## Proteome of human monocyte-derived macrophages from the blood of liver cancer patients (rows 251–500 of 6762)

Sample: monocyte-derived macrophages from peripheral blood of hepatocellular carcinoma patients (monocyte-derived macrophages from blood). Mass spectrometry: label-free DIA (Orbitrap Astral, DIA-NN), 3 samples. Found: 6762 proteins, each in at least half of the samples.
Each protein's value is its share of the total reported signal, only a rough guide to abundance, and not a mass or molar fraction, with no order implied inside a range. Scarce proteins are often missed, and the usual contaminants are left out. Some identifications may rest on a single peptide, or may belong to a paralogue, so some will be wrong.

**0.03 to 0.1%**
RRM domain-containing protein (A0A590UK80); 3-ketoacyl-CoA thiolase, mitochondrial (ACAA2) [P42765]; Very long-chain specific acyl-CoA dehydrogenase, mitochondrial (ACADVL) [P49748]; Acetyl-CoA acetyltransferase, mitochondrial (ACAT1) [A0A5F9ZHJ0]; Aconitate hydratase, mitochondrial (ACO2) [Q99798]; Alpha-actinin-1 (ACTN1) [P12814]; Actin-related protein 3 (ACTR3) [P61158]; Adenosine kinase (ADK) [P55263]; CD166 antigen (ALCAM) [Q13740]; Acidic leucine-rich nuclear phosphoprotein 32 family member B (ANP32B) [Q92688]; Putative annexin A2-like protein (ANXA2P2) [A6NMY6]; Annexin A4 (ANXA4) [P09525]; Apolipoprotein C-II (APOC2) [P02655]; ADP-ribosylation factor-like protein 8B (ARL8B) [Q9NVJ2]; Actin-related protein 2/3 complex subunit 2 (ARPC2) [O15144]; Actin-related protein 2/3 complex subunit 3 (ARPC3) [O15145]; Actin-related protein 2/3 complex subunit 4 (ARPC4) [P59998]; Actin-related protein 2/3 complex subunit 5 (ARPC5) [O15511]; Sodium/potassium-transporting ATPase subunit beta-3 (ATP1B3) [P54709]; Sarcoplasmic/endoplasmic reticulum calcium ATPase 2 (ATP2A2) [P16615]; Sarcoplasmic/endoplasmic reticulum calcium ATPase 3 (ATP2A3) [Q93084]; ATP synthase F(0) complex subunit e, mitochondrial (ATP5ME) [P56385]; V-type proton ATPase catalytic subunit A (ATP6V1A) [P38606]; Carbonic anhydrase 2 (CA2) [P00918].
F-actin-capping protein subunit alpha-1 (CAPZA1) [P52907]; Caspase recruitment domain-containing protein 10 (CARD10) [Q9BWT7]; Catalase (CAT) [P04040]; Chromobox protein homolog 3 (CBX3) [Q13185]; Cell cycle and apoptosis regulator protein 2 (CCAR2) [Q8N163]; CD44 antigen (CD44) [P16070]; CD81 antigen (CD81) [P60033]; Cell division control protein 42 homolog (CDC42) [P60953]; Cilia and flagella associated protein 74 (CFAP74) [A0A804HLA9]; Chitinase-3-like protein 1 (CHI3L1) [P36222]; Clathrin heavy chain 1 (CLTC) [Q00610]; Procollagen galactosyltransferase 1 (COLGALT1) [Q8NBJ5]; Cytochrome c oxidase copper chaperone (COX17) [Q14061]; Cytochrome c oxidase subunit 6C (COX6C) [P09669]; Lysosomal protective protein (CTSA) [P10619]; Dipeptidyl peptidase 1 (CTSC) [P53634]; Procathepsin L (CTSL) [P07711]; Cathepsin S (CTSS) [P25774]; Nucleolar RNA helicase 2 (DDX21) [Q9NR30]; ATP-dependent RNA helicase A (DHX9) [Q08211]; Dihydrolipoyllysine-residue succinyltransferase component of 2-oxoglutarate dehydrogenase complex, mitochondrial (DLST) [P36957]; Dihydropyrimidinase-related protein 2 (DPYSL2) [A0A1C7CYX9]; Destrin (DSTN) [P60981]; Cytoplasmic dynein 1 heavy chain 1 (DYNC1H1) [Q14204].
Delta(3,5)-Delta(2,4)-dienoyl-CoA isomerase, mitochondrial (ECH1) [Q13011]; Enoyl-CoA hydratase, mitochondrial (ECHS1) [P30084]; Elongation factor 1-beta (EEF1B2) [P24534]; Elongation factor 2 (EEF2) [P13639]; Eukaryotic initiation factor 4A-I (EIF4A1) [P60842]; Erlin-2 (ERLIN2) [O94905]; Electron transfer flavoprotein subunit beta (ETFB) [P38117]; Persulfide dioxygenase ETHE1, mitochondrial (ETHE1) [O95571]; Coagulation factor V (F5) [P12259]; Serine protease FAM111A (FAM111A) [Q96PZ2]; rRNA 2'-O-methyltransferase fibrillarin (FBL) [P22087]; High affinity immunoglobulin epsilon receptor subunit gamma (FCER1G) [P30273]; Fumarate hydratase, mitochondrial (FH) [P07954]; Fibronectin (FN1) [P02751]; Lysosomal acid glucosylceramidase (GBA1) [P04062]; Rab GDP dissociation inhibitor alpha (GDI1) [P31150]; Rab GDP dissociation inhibitor beta (GDI2) [P50395]; Glutaredoxin-3 (GLRX3) [O76003]; Glutaminase kidney isoform, mitochondrial (GLS) [O94925]; Guanine nucleotide-binding protein G(i) subunit alpha-2 (GNAI2) [P04899]; Guanine nucleotide-binding protein G(I)/G(S)/G(T) subunit beta-1 (GNB1) [P62873]; Golgin A2 (GOLGA2) [A0A087WYC0]; Aspartate aminotransferase, mitochondrial (GOT2) [P00505]; Protein GPR107 (GPR107) [Q5VW38].
GrpE protein homolog 1, mitochondrial (GRPEL1) [Q9HAV7]; Glutathione S-transferase kappa 1 (GSTK1) [Q9Y2Q3]; Histone H1.0 (H1-0) [P07305]; Hydroxyacyl-coenzyme A dehydrogenase, mitochondrial (HADH) [Q16836]; Hemoglobin subunit alpha 2 (HBA2) [A0A2R8Y7C0]; Heparin binding growth factor (HDGF) [A0AA34QVG5]; HIG1 domain family member 1A, mitochondrial (HIGD1A) [Q9Y241]; Hexokinase-2 (HK2) [P52789]; Heterogeneous nuclear ribonucleoprotein A/B (HNRNPAB) [D6R9P3]; Heterogeneous nuclear ribonucleoprotein D-like (HNRNPDL) [O14979]; Heterogeneous nuclear ribonucleoprotein F (HNRNPF) [P52597]; Heterogeneous nuclear ribonucleoprotein H1 (HNRNPH1) [A0A9L9PY23]; Heterogeneous nuclear ribonucleoprotein H3 (HNRNPH3) [P31942]; Heterogeneous nuclear ribonucleoprotein L (HNRNPL) [A0A3B3ITJ4]; Heterogeneous nuclear ribonucleoprotein R (HNRNPR) [O43390]; Heterogeneous nuclear ribonucleoprotein U-like protein 2 (HNRNPUL2) [Q1KMD3]; Hippocalcin-like protein 1 (HPCAL1) [P37235]; Hemopexin (HPX) [P02790]; 3-hydroxyacyl-CoA dehydrogenase type-2 (HSD17B10) [Q99714]; Hydroxysteroid 17-beta dehydrogenase 4 (HSD17B4) [A0A2R8Y7L2]; Heat shock 70 kDa protein 4 (HSPA4) [P34932]; Heat shock protein beta-1 (HSPB1) [P04792]; Isocitrate dehydrogenase [NAD] subunit alpha, mitochondrial (IDH3A) [P50213]; DNA-binding protein SMUBP-2 (IGHMBP2) [P38935].
Interleukin-1 beta (IL1B) [P01584]; Interleukin enhancer-binding factor 2 (ILF2) [Q12905]; MICOS complex subunit MIC60 (IMMT) [Q16891]; Ras GTPase-activating-like protein IQGAP1 (IQGAP1) [P46940]; Integrin beta (ITGB1) [E7EUI6]; Integrin beta-6 (ITGB6) [P18564]; Katanin catalytic subunit A1 like 2 (KATNAL2) [K7EM02]; Far upstream element-binding protein 2 (KHSRP) [Q92945]; Keratin, type II cytoskeletal 8 (KRT8) [P05787]; Lysosome-associated membrane glycoprotein 1 (LAMP1) [P11279]; Lysosome-associated membrane glycoprotein 2 (LAMP2) [P13473]; Ragulator complex protein LAMTOR3 (LAMTOR3) [Q9UHA4]; Ragulator complex protein LAMTOR5 (LAMTOR5) [O43504]; LIM and SH3 domain protein 1 (LASP1) [Q14847]; Galectin-9 (LGALS9) [O00182]; Lysosomal acid lipase/cholesteryl ester hydrolase (LIPA) [P38571]; Vesicular integral-membrane protein VIP36 (LMAN2) [Q12907]; Leucine-rich PPR motif-containing protein, mitochondrial (LRPPRC) [P42704]; Leucine-rich repeat-containing protein 59 (LRRC59) [Q96AG4]; Tyrosine-protein kinase Lyn (LYN) [P07948]; Heterogeneous nuclear ribonucleoprotein L RRM domain-containing protein (M0R076); Lysosomal alpha-mannosidase (MAN2B1) [O00754]; Matrin 3 (MATR3) [A8MXP9]; Microfibrillar-associated protein 1 (MFAP1) [P55081].
Macrophage migration inhibitory factor (MIF) [P14174]; Matrix metalloproteinase-14 (MMP14) [P50281]; Large ribosomal subunit protein bL12m (MRPL12) [P52815]; Moesin (MSN) [P26038]; Bifunctional methylenetetrahydrofolate dehydrogenase/cyclohydrolase, mitochondrial (MTHFD2) [P13995]; Myeloid-derived growth factor (MYDGF) [Q969H8]; NADH dehydrogenase [ubiquinone] 1 alpha subcomplex subunit 13 (NDUFA13) [Q9P0J0]; Cytochrome c oxidase subunit NDUFA4 (NDUFA4) [O00483]; NADH dehydrogenase [ubiquinone] 1 alpha subcomplex subunit 8 (NDUFA8) [P51970]; NADH dehydrogenase [ubiquinone] 1 beta subcomplex subunit 9 (NDUFB9) [Q9Y6M9]; NADH dehydrogenase [ubiquinone] flavoprotein 2, mitochondrial (NDUFV2) [P19404]; Protein NipSnap homolog 3A (NIPSNAP3A) [Q9UFN0]; NAD(P) transhydrogenase, mitochondrial (NNT) [Q13423]; BOS complex subunit NOMO2 (NOMO2) [Q5JPE7]; Non-POU domain-containing octamer-binding protein (NONO) [Q15233]; Vesicle-fusing ATPase (NSF) [A0A994J5K9]; Nuclear pore complex protein Nup98-Nup96 (NUP98) [A0A8V8TR21]; Poly [ADP-ribose] polymerase 1 (PARP1) [P09874]; Programmed cell death protein 6 (PDCD6) [O75340]; Pyruvate dehydrogenase E1 component subunit alpha, somatic form, mitochondrial (PDHA1) [P08559]; Protein disulfide-isomerase A4 (PDIA4) [P13667]; 6-phosphogluconate dehydrogenase, decarboxylating (PGD) [P52209]; Multifunctional procollagen lysine hydroxylase and glycosyltransferase LH3 (PLOD3) [O60568]; Purine nucleoside phosphorylase (PNP) [G3V5M2].
POTE ankyrin domain family member I (POTEI) [P0CG38]; Peroxiredoxin-5, mitochondrial (PRDX5) [P30044]; Peroxiredoxin-6 (PRDX6) [P30041]; DNA-dependent protein kinase catalytic subunit (PRKDC) [P78527]; Proteasome subunit alpha type-1 (PSMA1) [P25786]; Proteasome activator complex subunit 1 (PSME1) [Q06323]; Polypyrimidine tract-binding protein 3 (PTBP3) [O95758]; Ras-related protein Rab-10 (RAB10) [P61026]; Ras-related protein Rab-5B (RAB5B) [P61020]; Ras-related protein Rab-6B (RAB6B) [Q9NRW1]; Ras-related protein Rab-7a (RAB7A) [P51149]; GTP-binding nuclear protein Ran (RAN) [P62826]; Histone-binding protein RBBP4 (RBBP4) [Q09028]; Reticulocalbin-1 (RCN1) [Q15293]; Transforming protein RhoA (RHOA) [P61586]; RNA-binding protein with serine-rich domain 1 (RNPS1) [Q15287]; Large ribosomal subunit protein uL23 (RPL23A) [P62750]; Large ribosomal subunit protein uL15 (RPL27A) [P46776]; Large ribosomal subunit protein uL3 (RPL3) [P39023]; Large ribosomal subunit protein uL4 (RPL4) [P36578]; Large ribosomal subunit protein eL6 (RPL6) [Q02878]; Large ribosomal subunit protein uL10 (RPLP0) [P05388]; Large ribosomal subunit protein P2 (RPLP2) [P05387]; Dolichyl-diphosphooligosaccharide--protein glycosyltransferase subunit 2 (RPN2) [P04844].
Small ribosomal subunit protein eS12 (RPS12) [P25398]; Small ribosomal subunit protein uS9 (RPS16) [P62249]; Small ribosomal subunit protein eS19 (RPS19) [P39019]; Small ribosomal subunit protein eS25 (RPS25) [P62851]; Small ribosomal subunit protein uS3 (RPS3) [P23396]; Small ribosomal subunit protein eS1 (RPS3A) [P61247]; Small ribosomal subunit protein eS4, X isoform (RPS4X) [P62701]; Small ribosomal subunit protein eS6 (RPS6) [P62753]; Small ribosomal subunit protein eS7 (RPS7) [P62081]; Small ribosomal subunit protein uS4 (RPS9) [P46781]; Small ribosomal subunit protein uS2 (RPSA) [P08865]; Small ribosomal subunit protein uS2B (RPSA2) [A0A8I5KQE6]; Ribosome-binding protein 1 (RRBP1) [Q9P2E9]; Reticulon-4 (RTN4) [Q9NQC3]; Deoxynucleoside triphosphate triphosphohydrolase SAMHD1 (SAMHD1) [Q9Y3Z3]; Succinate dehydrogenase [ubiquinone] flavoprotein subunit, mitochondrial (SDHA) [P31040]; Succinate dehydrogenase [ubiquinone] iron-sulfur subunit, mitochondrial (SDHB) [P21912]; Vesicle-trafficking protein SEC22b (SEC22B) [O75396]; Serpin H1 (SERPINH1) [P50454]; Splicing factor 3B subunit 2 (SF3B2) [Q13435]; Splicing factor proline and glutamine rich (SFPQ) [A0A8Q3WMA7]; Sideroflexin-3 (SFXN3) [Q9BWM7]; SH3 domain-binding glutamic acid-rich-like protein 3 (SH3BGRL3) [Q9H299]; Serine hydroxymethyltransferase, mitochondrial (SHMT2) [P34897].
SLAM family member 8 (SLAMF8) [Q9P0V8]; Staphylococcal nuclease domain-containing protein 1 (SND1) [Q7KZF4]; Small nuclear ribonucleoprotein-associated proteins B and B' (SNRPB) [P14678]; Small nuclear ribonucleoprotein Sm D3 (SNRPD3) [P62318]; NHP2-like protein 1 (SNU13) [P55769]; Superoxide dismutase [Cu-Zn] (SOD1) [P00441]; Signal peptidase complex subunit 3 (SPCS3) [P61009]; Serine/arginine-rich splicing factor 1 (SRSF1) [Q07955]; Serine and arginine rich splicing factor 11 (SRSF11) [S4R3C4]; Serine/arginine-rich splicing factor 2 (SRSF2) [Q01130]; Serine/arginine-rich splicing factor 5 (SRSF5) [Q13243]; Serine/arginine-rich splicing factor 7 (SRSF7) [Q16629]; Lupus La protein (SSB) [P05455]; Translocon-associated protein subunit alpha (SSR1) [P43307]; Translocon-associated protein subunit delta (SSR4) [P51571]; Stress-induced-phosphoprotein 1 (STIP1) [P31948]; Stomatin-like protein 2, mitochondrial (STOML2) [Q9UJZ1]; Syntaxin-12 (STX12) [Q86Y82]; Syntaxin-7 (STX7) [O15400]; Activated RNA polymerase II transcriptional coactivator p15 (SUB1) [P53999]; Succinate--CoA ligase [ADP/GDP-forming] subunit alpha, mitochondrial (SUCLG1) [P53597]; Small ubiquitin-related modifier 2 (SUMO2) [P61956]; Synaptotagmin binding cytoplasmic RNA interacting protein (SYNCRIP) [A0AA34QW03]; TATA-binding protein-associated factor 2N (TAF15) [Q92804].
Transgelin-2 (TAGLN2) [P37802]; Tapasin (TAPBP) [O15533]; Metalloproteinase inhibitor 1 (TIMP1) [Q5H9B4]; Talin-1 (TLN1) [Q9Y490]; Transmembrane emp24 domain-containing protein 10 (TMED10) [P49755]; Transmembrane emp24 domain-containing protein 9 (TMED9) [Q9BVK6]; TRAF2 and NCK-interacting protein kinase (TNIK) [Q9UKE5]; Mitochondrial import receptor subunit TOM20 homolog (TOMM20) [Q15388]; DNA topoisomerase 1 (TOP1) [P11387]; Torsin-1A-interacting protein 1 (TOR1AIP1) [Q5JTV8]; Triosephosphate isomerase (TPI1) [P60174]; Tropomyosin alpha-4 chain (TPM4) [P67936]; Translationally-controlled tumor protein (TPT1) [P13693]; Transformer-2 protein homolog beta (TRA2B) [P62995]; Heat shock protein 75 kDa, mitochondrial (TRAP1) [Q12931]; Translocator protein (TSPO) [P30536]; Tubulin alpha-1A chain (TUBA1A) [Q71U36]; Tubulin beta chain (TUBB) [P07437]; Tubulin beta-6 chain (TUBB6) [Q9BUF5]; Elongation factor Tu, mitochondrial (TUFM) [P49411]; Splicing factor U2AF 65 kDa subunit (U2AF2) [P26368]; Ubiquitin-like modifier-activating enzyme 1 (UBA1) [P22314]; UDP-glucose:glycoprotein glucosyltransferase 1 (UGGT1) [Q9NYU2]; Cytochrome b-c1 complex subunit 7 (UQCRB) [P14927].
Cytochrome b-c1 complex subunit 6, mitochondrial (UQCRH) [P07919]; Transitional endoplasmic reticulum ATPase (VCP) [P55072]; Non-selective voltage-gated ion channel VDAC3 (VDAC3) [Q9Y277]; Protein virilizer homolog (VIRMA) [Q69YN4]; Vitronectin (VTN) [P04004]; WD repeat-containing protein 1 (WDR1) [O75083]; X-ray repair cross-complementing protein 5 (XRCC5) [P13010]; X-ray repair cross-complementing protein 6 (XRCC6) [P12956]; 14-3-3 protein epsilon (YWHAE) [P62258]; Zyxin (ZYX) [Q15942].